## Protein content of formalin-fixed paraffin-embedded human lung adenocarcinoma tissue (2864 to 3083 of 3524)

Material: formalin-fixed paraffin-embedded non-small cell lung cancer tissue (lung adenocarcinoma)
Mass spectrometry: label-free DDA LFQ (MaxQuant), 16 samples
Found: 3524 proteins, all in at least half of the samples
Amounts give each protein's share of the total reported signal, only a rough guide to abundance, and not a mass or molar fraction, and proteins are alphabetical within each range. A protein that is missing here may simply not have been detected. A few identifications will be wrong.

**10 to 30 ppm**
ABCC1 (Multidrug resistance-associated protein 1)
ABCF3 (ATP-binding cassette sub-family F member 3)
ACSF3 (Malonate--CoA ligase ACSF3, mitochondrial)
AGTRAP (Type-1 angiotensin II receptor-associated protein)
AIDA (Axin interactor, dorsalization-associated protein)
AKR1C2 (Aldo-keto reductase family 1 member C2)
ANKRD44 (Serine/threonine-protein phosphatase 6 regulatory ankyrin repeat subunit B)
APOC2 (Apolipoprotein C-II)
AQP1 (Aquaporin-1)
AQR (RNA helicase aquarius)
ARMC10 (Armadillo repeat-containing protein 10)
ARMCX3 (Armadillo repeat-containing X-linked protein 3)
ATP6AP1 (V-type proton ATPase subunit S1)
B3GAT3 (Galactosylgalactosylxylosylprotein 3-beta-glucuronosyltransferase 3)
BABAM1 (BRISC and BRCA1-A complex member 1)
BIN1 (Myc box-dependent-interacting protein 1)
BPHL (Serine hydrolase BPHL)
BPNT2 (Golgi-resident adenosine 3',5'-bisphosphate 3'-phosphatase)
CASP7 (Caspase-7)
CC2D1A (Coiled-coil and C2 domain-containing protein 1A)
CCDC22 (Coiled-coil domain-containing protein 22)
CERS2 (Ceramide synthase 2)
CFHR1 (Complement factor H-related protein 1)
CHIT1 (Chitotriosidase-1)
CLPTM1 (Putative lipid scramblase CLPTM1)
CNPY3 (Protein canopy homolog 3)
CNRIP1 (CB1 cannabinoid receptor-interacting protein 1)
CPSF3 (Cleavage and polyadenylation specificity factor subunit 3)
CRNKL1 (Crooked neck-like protein 1)
CRTAP (Cartilage-associated protein)
CSTF1 (Cleavage stimulation factor subunit 1)
CYFIP2 (Cytoplasmic FMR1-interacting protein 2)
DAB2 (Disabled homolog 2)
DAP3 (Small ribosomal subunit protein mS29)
DCTPP1 (dCTP pyrophosphatase 1)
DHCR24 (Delta(24)-sterol reductase)
DHRS7B (Dehydrogenase/reductase SDR family member 7B)
DHX30 (ATP-dependent RNA helicase DHX30)
DIS3 (Exosome complex exonuclease RRP44)
DNAJC1 (DnaJ homolog subfamily C member 1)
DNAJC11 (DnaJ homolog subfamily C member 11)
DNMT1 (DNA (cytosine-5)-methyltransferase 1)
EBP (3-beta-hydroxysteroid-Delta(8),Delta(7)-isomerase)
ECM1 (Extracellular matrix protein 1)
ENG (Endoglin)
ERGIC3 (Endoplasmic reticulum-Golgi intermediate compartment protein 3)
ERLEC1 (Endoplasmic reticulum lectin 1)
ESRP1 (Epithelial splicing regulatory protein 1)
ETFDH (Electron transfer flavoprotein-ubiquinone oxidoreductase, mitochondrial)
EXOC7 (Exocyst complex component 7)
EXOSC4 (Exosome complex component RRP41)
FAHD2A/FAHD2B (Oxaloacetate tautomerase FAHD2A, mitochondrial)
FCGRT (IgG receptor FcRn large subunit p51)
FHL3 (Four and a half LIM domains protein 3)
FHOD1 (FH1/FH2 domain-containing protein 1)
FN3K (Fructosamine-3-kinase)
FNDC3A (Fibronectin type-III domain-containing protein 3A)
FTSJ3 (pre-rRNA 2'-O-ribose RNA methyltransferase FTSJ3)
GET4 (Golgi to ER traffic protein 4 homolog)
GID8 (Glucose-induced degradation protein 8 homolog)
GIGYF2 (GRB10-interacting GYF protein 2)
GTPBP1 (GTP-binding protein 1)
GYPA (Glycophorin-A)
HAT1 (Histone acetyltransferase type B catalytic subunit)
HDDC2 (5'-deoxynucleotidase HDDC2)
HDHD2 (Haloacid dehalogenase-like hydrolase domain-containing protein 2)
HERC4 (Probable E3 ubiquitin-protein ligase HERC4)
HOOK3 (Protein Hook homolog 3)
HOPX (Homeodomain-only protein)
HSPA12B (Heat shock 70 kDa protein 12B)
HSPBP1 (Hsp70-binding protein 1)
IGKV1-8/IGKV1-9 (Immunoglobulin kappa variable 1-8)
IKBIP (Inhibitor of nuclear factor kappa-B kinase-interacting protein)
ITGA6 (Integrin alpha-6)
KPNA2 (Importin subunit alpha-1)
LARP7 (La-related protein 7)
LCP2 (Lymphocyte cytosolic protein 2)
LZIC (Protein LZIC)
LZTFL1 (Leucine zipper transcription factor-like protein 1)
MGAT1 (Alpha-1,3-mannosyl-glycoprotein 2-beta-N-acetylglucosaminyltransferase)
MGP (Matrix Gla protein)
MIEN1 (Migration and invasion enhancer 1)
MIX23 (Protein MIX23)
MMP12 (Macrophage metalloelastase)
MPP1 (55 kDa erythrocyte membrane protein)
MRPL14 (Large ribosomal subunit protein uL14m)
MRPL3 (Large ribosomal subunit protein uL3m)
MRPL37 (Large ribosomal subunit protein mL37)
MRPL38 (Large ribosomal subunit protein mL38)
MRPL4 (Large ribosomal subunit protein uL4m)
MRPS23 (Small ribosomal subunit protein mS23)
NDUFB3 (NADH dehydrogenase [ubiquinone] 1 beta subcomplex subunit 3)
NDUFS7 (NADH dehydrogenase [ubiquinone] iron-sulfur protein 7, mitochondrial)
NEK7 (Serine/threonine-protein kinase Nek7)
NFKB2 (Nuclear factor NF-kappa-B p100 subunit)
NHP2 (H/ACA ribonucleoprotein complex subunit 2)
NPL (N-acetylneuraminate lyase)
NRBP1 (Nuclear receptor-binding protein)
NRP1 (Neuropilin-1)
NT5E (5'-nucleotidase)
NUP88 (Nuclear pore complex protein Nup88)
NXN (Nucleoredoxin)
OGT (UDP-N-acetylglucosamine--peptide N-acetylglucosaminyltransferase 110 kDa subunit)
PDCD11 (Protein RRP5 homolog)
PDE12 (2',5'-phosphodiesterase 12)
PDHX (Pyruvate dehydrogenase protein X component, mitochondrial)
PDPR (Pyruvate dehydrogenase phosphatase regulatory subunit, mitochondrial)
PELP1 (Proline-, glutamic acid- and leucine-rich protein 1)
PI4K2A (Phosphatidylinositol 4-kinase type 2-alpha)
PIN4 (Peptidyl-prolyl cis-trans isomerase NIMA-interacting 4)
PKN2 (Serine/threonine-protein kinase N2)
PLA2G4A (Cytosolic phospholipase A2)
PLCB3 (1-phosphatidylinositol 4,5-bisphosphate phosphodiesterase beta-3)
PLRG1 (Pleiotropic regulator 1)
PLSCR1 (Phospholipid scramblase 1)
PNPLA6 (Patatin-like phospholipase domain-containing protein 6)
POLR2C (DNA-directed RNA polymerase II subunit RPB3)
PPAT (Amidophosphoribosyltransferase)
PPP1R14A (Protein phosphatase 1 regulatory subunit 14A)
PPP2R5E (Serine/threonine-protein phosphatase 2A 56 kDa regulatory subunit epsilon isoform)
PRKAB1 (5'-AMP-activated protein kinase subunit beta-1)
PTP4A2/PTP4A1 (Protein tyrosine phosphatase type IVA 2)
PTRH2 (Peptidyl-tRNA hydrolase 2, mitochondrial)
RAB4B (Ras-related protein Rab-4B)
RAB9A (Ras-related protein Rab-9A)
RABL6 (Rab-like protein 6)
RBMXL1 (RNA binding motif protein, X-linked-like-1)
RBPMS (RNA-binding protein with multiple splicing)
RENBP (N-acylglucosamine 2-epimerase)
RMDN1 (Regulator of microtubule dynamics protein 1)
RRAGC/RRAGD (Ras-related GTP-binding protein C)
SDF4 (45 kDa calcium-binding protein)
SELENOF (Selenoprotein F)
SKIC3 (Superkiller complex protein 3)
SLC25A20 (Mitochondrial carnitine/acylcarnitine carrier protein)
SMAP2 (Stromal membrane-associated protein 2)
SMARCD2 (SWI/SNF-related matrix-associated actin-dependent regulator of chromatin subfamily D member 2)
SPARC (SPARC)
SRP19 (Signal recognition particle 19 kDa protein)
STAB1 (Stabilin-1)
SYAP1 (Synapse-associated protein 1)
SYNPO (Synaptopodin)
SYNPO2 (Synaptopodin 2)
TAOK3 (Serine/threonine-protein kinase TAO3)
THEMIS2 (Protein THEMIS2)
TIMM10 (Mitochondrial import inner membrane translocase subunit Tim10)
TIMM8A (Mitochondrial import inner membrane translocase subunit Tim8 A)
TMEM119 (Transmembrane protein 119)
TMEM263 (Transmembrane protein 263)
TNFAIP2 (Tumor necrosis factor alpha-induced protein 2)
UBE4A (Ubiquitin conjugation factor E4 A)
UBQLN4 (Ubiquilin-4)
USP10 (Ubiquitin carboxyl-terminal hydrolase 10)
USP15 (Ubiquitin carboxyl-terminal hydrolase 15)
VAV1 (Proto-oncogene vav)
VPS16 (Vacuolar protein sorting-associated protein 16 homolog)
VPS33A (Vacuolar protein sorting-associated protein 33A)
WDR18 (WD repeat-containing protein 18)
XPO5 (Exportin-5)
ZC3H15 (Zinc finger CCCH domain-containing protein 15)
ZW10 (Centromere/kinetochore protein zw10 homolog)

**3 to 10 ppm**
ABCF2 (ATP-binding cassette sub-family F member 2)
AHCYL2 (Adenosylhomocysteinase 3)
ANK3 (Ankyrin-3)
APBB1IP (Amyloid beta A4 precursor protein-binding family B member 1-interacting protein)
APOL1 (Apolipoprotein L1)
ARHGAP25 (Rho GTPase-activating protein 25)
BABAM2 (BRISC and BRCA1-A complex member 2)
BCKDK (Branched-chain alpha-ketoacid dehydrogenase kinase)
C1orf198 (Uncharacterized protein C1orf198)
CARS2 (Probable cysteine--tRNA ligase, mitochondrial)
COMP (Cartilage oligomeric matrix protein)
COX20 (Cytochrome c oxidase assembly protein COX20, mitochondrial)
DDX27 (Probable ATP-dependent RNA helicase DDX27)
DGKA (Diacylglycerol kinase alpha)
DOCK8 (Dedicator of cytokinesis protein 8)
DPP9 (Dipeptidyl peptidase 9)
DRG2 (Developmentally-regulated GTP-binding protein 2)
EEF1A2 (Elongation factor 1-alpha 2)
EHD3 (EH domain-containing protein 3)
F9 (Coagulation factor IX)
FADD (FAS-associated death domain protein)
FCHO2 (F-BAR domain only protein 2)
FDX1 (Adrenodoxin, mitochondrial)
GNPNAT1 (Glucosamine 6-phosphate N-acetyltransferase)
H2AC14/H2AC12/H2AJ/… (Histone H2A type 1-J)
IFT27 (Intraflagellar transport protein 27 homolog)
INPP5D (Phosphatidylinositol 3,4,5-trisphosphate 5-phosphatase 1)
MFSD10 (Major facilitator superfamily domain-containing protein 10)
MRPL39 (Large ribosomal subunit protein mL39)
MRPS22 (Small ribosomal subunit protein mS22)
MRPS25 (Small ribosomal subunit protein mS25)
NARS2 (Asparaginyl-tRNA synthetase)
NDUFS6 (NADH dehydrogenase [ubiquinone] iron-sulfur protein 6, mitochondrial)
NFIC (Nuclear factor 1 C-type)
NMI (N-myc-interactor)
NOL3 (Nucleolar protein 3)
NPC1 (NPC intracellular cholesterol transporter 1)
NRDC (Nardilysin)
PACS1 (Phosphofurin acidic cluster sorting protein 1)
PPBP (Platelet basic protein)
PPIC (Peptidyl-prolyl cis-trans isomerase C)
PPOX (Protoporphyrinogen oxidase)
PRKCA (Protein kinase C alpha type)
PRPSAP1 (Phosphoribosyl pyrophosphate synthase-associated protein 1)
PRXL2A (Peroxiredoxin-like 2A)
PTPN12 (Tyrosine-protein phosphatase non-receptor type 12)
RDH13 (Retinol dehydrogenase 13)
SCYL2 (SCY1-like protein 2)
SDF2 (Stromal cell-derived factor 2)
SEC61G (Protein transport protein Sec61 subunit gamma)
SIN3A (Paired amphipathic helix protein Sin3a)
SMAD2 (Mothers against decapentaplegic homolog 2)
SMARCB1 (SWI/SNF-related matrix-associated actin-dependent regulator of chromatin subfamily B member 1)
SPATS2L (SPATS2-like protein)
TBL3 (Transducin beta-like protein 3)
TIMM9 (Mitochondrial import inner membrane translocase subunit Tim9)
TMEM214 (Transmembrane protein 214)
TRAPPC3 (Trafficking protein particle complex subunit 3)
UQCR10 (Cytochrome b-c1 complex subunit 9)